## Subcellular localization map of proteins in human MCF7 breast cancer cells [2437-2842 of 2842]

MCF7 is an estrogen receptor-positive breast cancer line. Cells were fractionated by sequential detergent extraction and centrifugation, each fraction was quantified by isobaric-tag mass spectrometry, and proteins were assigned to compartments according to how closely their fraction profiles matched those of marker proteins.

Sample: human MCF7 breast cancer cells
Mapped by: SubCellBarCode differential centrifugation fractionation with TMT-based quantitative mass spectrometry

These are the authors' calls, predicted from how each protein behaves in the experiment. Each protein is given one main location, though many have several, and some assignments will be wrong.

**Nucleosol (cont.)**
gene,accession
ZNF410,Q86VK4
ZNF414,Q96IQ9
ZNF503,Q96F45
ZNF507,Q8TCN5
ZNF516,Q92618
ZNF579,Q8NAF0
ZNF580,Q9UK33
ZNF609,O15014
ZNF618,Q5T7W0
ZNF622,Q969S3
ZNF639,Q9UID6
ZNF654,Q8IZM8
ZNF703,Q9H7S9
ZNF830,Q96NB3
ZRANB2,O95218
ZZZ3,Q8IYH5

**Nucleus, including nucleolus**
gene_name,accession,note
AATF,Q9NY61,
ABT1,Q9ULW3,
ADAR,P55265,
AHCTF1,Q8WYP5,
AKAP17A,Q02040,
ASH1L,Q9NR48,
ATAD2,Q6PL18,
ATAD2B,Q9ULI0,
ATAD5,Q96QE3,
BAZ1B,Q9UIG0,
BAZ2A,Q9UIF9,
BAZ2B,Q9UIF8,
BEND3,Q5T5X7,
BIRC5,O15392,
BMS1,Q14692,
BOP1,Q14137,
BRD1,O95696,
BRIX1,Q8TDN6,
BRPF3,Q9ULD4,
BRWD1,Q9NSI6,
BUD13,Q9BRD0,
C14orf93,Q9H972,UniProt gives secreted
C19orf47,Q8N9M1,
CASZ1,Q86V15,
CCDC86,Q9H6F5,
CDC40,O60508,
CDCA7L,Q96GN5,
CDYL2,Q8N8U2,
CEBPZ,Q03701,
CENPC,Q03188,
CENPL,Q8N0S6,
CENPN,Q96H22,
CENPP,Q6IPU0,
CENPQ,Q7L2Z9,
CHAF1A,Q13111,
CHD1,O14646,
CHD2,O14647,
CHTOP,Q9Y3Y2,
CLK4,Q9HAZ1,
DCAF13,Q9NV06,
DDX10,Q13206,
DDX18,Q9NVP1,
DDX21,Q9NR30,
DDX24,Q9GZR7,
DDX27,Q96GQ7,
DDX31,Q9H8H2,
DDX47,Q9H0S4,
DDX50,Q9BQ39,
DDX51,Q8N8A6,
DDX52,Q9Y2R4,
DDX54,Q8TDD1,
DHX33,Q9H6R0,
DNTTIP2,Q5QJE6,
EBNA1BP2,Q99848,
ESF1,Q9H501,
FBL,P22087,
FBLL1,A6NHQ2,
FCF1,Q9Y324,
FTSJ3,Q8IY81,
FYTTD1,Q96QD9,
GAR1,Q9NY12,
GMCL1,Q96IK5,
GNL2,Q13823,
GNL3,Q9BVP2,
HEATR1,Q9H583,
HMGN4,O00479,
HNRNPA2B1,P22626,
HNRNPA3,P51991,
HNRNPC,P07910,
HNRNPDL,O14979,
HNRNPH3,P31942,
HNRNPL,P14866,
HNRNPR,O43390,
HOXC13,P31276,
IMP3,Q9NV31,
IMP4,Q96G21,
INCENP,Q9NQS7,
ISG20L2,Q9H9L3,
KAT6A,Q92794,
KAT6B,Q8WYB5,
KMT2A,Q03164,
KRI1,Q8N9T8,
KRR1,Q13601,
LAS1L,Q9Y4W2,
LEMD3,Q9Y2U8,
MAFG,O15525,
MAK16,Q9BXY0,
MATR3,P43243,
MBD1,Q9UIS9,
MECP2,P51608,
MEN1,O00255,
MIS18BP1,Q6P0N0,
MKI67,P46013,
MPHOSPH10,O00566,
MTF2,Q9Y483,
MYBBP1A,Q9BQG0,
MYEF2,Q9P2K5,
NAT10,Q9H0A0,
NGDN,Q8NEJ9,
NIFK,Q9BYG3,
NIP7,Q9Y221,
NKRF,O15226,
NOC2L,Q9Y3T9,
NOC3L,Q8WTT2,
NOC4L,Q9BVI4,
NOL10,Q9BSC4,
NOL11,Q9H8H0,
NOL6,Q9H6R4,
NOL7,Q9UMY1,
NOL8,Q76FK4,
NOL9,Q5SY16,
NOP2,P46087,
NOP56,O00567,
NOP58,Q9Y2X3,
NSA2,O95478,
NSD1,Q96L73,
NUP107,P57740,
NUP133,Q8WUM0,
NUP155,O75694,
NUP205,Q92621,
NVL,O15381,
PAK1IP1,Q9NWT1,
PDCD11,Q14690,
PHF2,O75151,
PHIP,Q8WWQ0,
PNN,Q9H307,
PPHLN1,Q8NEY8,
PPM1D,O15297,
PWP2,Q15269,
PWWP2A,Q96N64,
RAI1,Q7Z5J4,
RALY,Q9UKM9,
RBM19,Q9Y4C8,
RBM28,Q9NW13,
RBM34,P42696,
RBM45,Q8IUH3,
RCL1,Q9Y2P8,
REXO4,Q9GZR2,
RNPS1,Q15287,
RPF1,Q9H9Y2,
RPF2,Q9H7B2,
RPL7L1,Q6DKI1,
RREB1,Q92766,
RRP1,P56182,
RRP12,Q5JTH9,
RRP1B,Q14684,
RRP36,Q96EU6,
RRP7A,Q9Y3A4,
RRP8,O43159,
RRS1,Q15050,
RSF1,Q96T23,
RSL1D1,O76021,
RSL24D1,Q9UHA3,
SAFB,Q15424,
SAFB2,Q14151,
SAP18,O00422,
SENP3,Q9H4L4,
SLTM,Q9NWH9,
SMARCA5,O60264,
SON,P18583,
SPEN,Q96T58,
SPIN4,Q56A73,
SRFBP1,Q8NEF9,UniProt gives cytoplasm and perinuclear region
SRSF9,Q13242,
STRBP,Q96SI9,UniProt gives cytoplasm
SUGP2,Q8IX01,
SUN1,O94901,
SUN2,Q9UH99,
SURF6,O75683,
SUV39H2,Q9H5I1,
SYNE2,Q8WXH0,
TBL3,Q12788,
TCF20,Q9UGU0,
TEX10,Q9NXF1,
TFAP2C,Q92754,
TMEM201,Q5SNT2,
TOP2A,P11388,
TOP2B,Q02880,
TRA2A,Q13595,
TTF1,Q15361,
UBN1,Q9NPG3,
URB1,O60287,
URB2,Q14146,
USP36,Q9P275,
USP42,Q9H9J4,
UTP14A,Q9BVJ6,
UTP15,Q8TED0,
UTP18,Q9Y5J1,
UTP20,O75691,
UTP3,Q9NQZ2,
UTP6,Q9NYH9,
WDR18,Q9BV38,
WDR3,Q9UNX4,
WDR36,Q8NI36,
WDR43,Q15061,
WDR46,O15213,
WDR74,Q6RFH5,
WDR75,Q8IWA0,
WDR76,Q9H967,
XPC,Q01831,
ZBTB33,Q86T24,
ZFP62,Q8NB50,
ZFR,Q96KR1,
ZFX,P17010,
ZMYND11,Q15326,
ZNF280C,Q8ND82,
ZNF292,O60281,
ZNF326,Q5BKZ1,
ZNF512,Q96ME7,
ZNF518A,Q6AHZ1,
ZNF800,Q2TB10,

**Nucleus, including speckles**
symbol,accession,note
ADNP,Q9H2P0,
ADNP2,Q6IQ32,
AKAP8,O43823,
ARID4A,P29374,
ATF2,P15336,
ATRX,P46100,
BAHD1,Q8TBE0,
BANP,Q8N9N5,
BCOR,Q6W2J9,
BPTF,Q12830,
BRD2,P25440,
C5orf24,Q7Z6I8,
CAAP1,Q9H8G2,
CABIN1,Q9Y6J0,
CACTIN,Q8WUQ7,
CBX2,Q14781,
CDCA2,Q69YH5,
CDCA5,Q96FF9,
CDYL,Q9Y232,
CEBPB,P17676,
CENPO,Q9BU64,
CHAF1B,Q13112,
CHAMP1,Q96JM3,
CHD4,Q14839,
CHERP,Q8IWX8,UniProt gives cytoplasm and perinuclear region
CLK2,P49760,
COIL,P38432,
CPSF1,Q10570,
CPSF2,Q9P2I0,
CREB1,P16220,
CSTF3,Q12996,
CWC22,Q9HCG8,
CWC25,Q9NXE8,
CXXC5,Q7LFL8,
DDX39A,O00148,
DDX39B,Q13838,
DEDD,O75618,
DHX15,O43143,
DHX8,Q14562,
DLX2,Q07687,
DNMT3A,Q9Y6K1,
E2F6,O75461,
EIF4A3,P38919,
ESCO1,Q5FWF5,
ESRRA,P11474,
FBXO28,Q9NVF7,
FOSB,P53539,
FOSL2,P15408,
FSAF1,Q8NDD1,
FUBP3,Q96I24,
GATA2,P23769,
GLE1,Q53GS7,
GPANK1,O95872,
HCFC2,Q9Y5Z7,
HLTF,Q14527,
HMG20A,Q9NP66,
HMGA1,P17096,
HNRNPF,P52597,
HNRNPH1,P31943,
HNRNPH2,P55795,
HNRNPUL2,Q1KMD3,
IK,Q13123,
ING5,Q8WYH8,
JADE1,Q6IE81,
JUN,P05412,
JUNB,P17275,
JUND,P17535,
KDM2A,Q9Y2K7,
KDM5B,Q9UGL1,
KIF18B,Q86Y91,
KIF20A,O95235,UniProt gives Golgi and cytoplasm
KIF22,Q14807,
L3MBTL2,Q969R5,
LCOR,Q96JN0,
LCORL,Q8N3X6,
LMNA,P02545,
LRIF1,Q5T3J3,
MBD2,Q9UBB5,
MDC1,Q14676,
MDN1,Q9NU22,
MEAF6,Q9HAF1,
MFAP1,P55081,
MGA,Q8IWI9,
MPHOSPH8,Q99549,
MTA1,Q13330,
MTA3,Q9BTC8,
NCOA5,Q9HCD5,
NFIC,P08651,
NFIL3,Q16649,
NFKBIL1,Q9UBC1,
NHP2,Q9NX24,
NIPBL,Q6KC79,
NKTR,P30414,UniProt gives cell membrane
NOLC1,Q14978,
NOP10,Q9NPE3,
NR2C1,P13056,
NSMCE4A,Q9NXX6,
NTHL1,P78549,
NUP153,P49790,
NXF1,Q9UBU9,
NXT1,Q9UKK6,
ORC1,Q13415,
PARN,O95453,
PAXBP1,Q9Y5B6,
PCGF1,Q9BSM1,
PDIK1L,Q8N165,
PDS5B,Q9NTI5,
PHF1,O43189,
PHF20L1,A8MW92,
PHF3,Q92576,
POGZ,Q7Z3K3,
PSIP1,O75475,
RAD21,O60216,
RANBP2,P49792,
RBFOX2,O43251,
RBM10,P98175,
RBM12B,Q8IXT5,
RBM15,Q96T37,
RBM15B,Q8NDT2,
RBM17,Q96I25,
RBM22,Q9NW64,
RBM6,P78332,
RBMXL1,Q96E39,
RCC1,P18754,
RIF1,Q5UIP0,
RNF168,Q8IYW5,
RNF169,Q8NCN4,
RRP15,Q9Y3B9,
SAMD1,Q6SPF0,
SCAF11,Q99590,
SENP7,Q9BQF6,UniProt gives cytoplasm
SETD2,Q9BYW2,
SF3A2,Q15428,
SF3A3,Q12874,
SF3B1,O75533,
SLU7,O95391,
SMARCA1,P28370,
SMC1A,Q14683,
SMC3,Q9UQE7,
SMC5,Q8IY18,
SMC6,Q96SB8,
SMU1,Q2TAY7,
SNIP1,Q8TAD8,
SNW1,Q13573,
SRCAP,Q6ZRS2,
STAG1,Q8WVM7,
STAG2,Q8N3U4,
SUPT6H,Q7KZ85,
SYF2,O95926,
SYMPK,Q92797,
TARDBP,Q13148,
TERF1,P54274,
TFIP11,Q9UBB9,
TMPO,P42167,
TTC14,Q96N46,
U2SURP,O15042,
USF1,P22415,
USF2,Q15853,
USPL1,Q5W0Q7,
WDR12,Q9GZL7,
WDR33,Q9C0J8,
YLPM1,P49750,
ZBED4,O75132,
ZBTB40,Q9NUA8,
ZBTB7B,O15156,
ZC3H13,Q5T200,
ZC3H18,Q86VM9,
ZCCHC10,Q8TBK6,
ZFP1,Q6P2D0,
ZNF148,Q9UQR1,
ZNF174,Q15697,
ZNF263,O14978,
ZNF280D,Q6N043,
ZNF362,Q5T0B9,
ZNF367,Q7RTV3,
ZNF496,Q96IT1,
ZNF581,Q9P0T4,
ZNF638,Q14966,
ZNF644,Q9H582,